# Mus musculus Lurap1l – Leucine rich adaptor protein 1-like [Q8K2P1]

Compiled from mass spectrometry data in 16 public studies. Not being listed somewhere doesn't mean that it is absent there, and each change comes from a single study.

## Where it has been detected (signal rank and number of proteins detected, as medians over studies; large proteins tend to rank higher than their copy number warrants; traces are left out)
  liver — #3500 of 6400 (7 studies, 2100 to 6100)
  pancreatic cancer cells — #4200 of 7100 (1 study)
  colon — #5200 of 9400 (2 studies, 5000 to 5300)
  embryonic fibroblasts — #5000 of 8900 (2 studies, 4900 to 5200)
  lung — #5500 of 9700 (1 study)

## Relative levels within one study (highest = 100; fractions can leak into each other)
  liver 100, kidney 33, brain 25

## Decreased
  whole lung of C57BL/6 mice; old (24 months) vs young (3 months): quantified only in young (n=4)
  primary hepatocytes isolated from liver of adult male C57BL/6NTac mice and 2D-cultured vs liver of adult male C57BL/6NTac mice; 24 h 2D culture of primary hepatocytes vs whole liver: quantified only in Liver (n=8)

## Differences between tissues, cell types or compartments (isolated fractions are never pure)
  Mus musculus nuclear extract; kidney vs liver, ZT4: 1.9-fold lower (n=3)
  Mus musculus nuclear extract; kidney vs liver, ZT7: 1.5-fold lower (n=3)
  Mus musculus nuclear extract; kidney vs liver, ZT10: 2.4-fold lower (n=3)
  Mus musculus; liver vs brain: 4.1-fold higher (n=2)

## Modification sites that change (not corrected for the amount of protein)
  S27 phosphorylation (Q8K2P1): ULK1/ULK2 double knockout mouse embryonic fibroblasts; human ULK1 re-expression vs vector control, both starved in HBSS: 19-fold higher (n=5)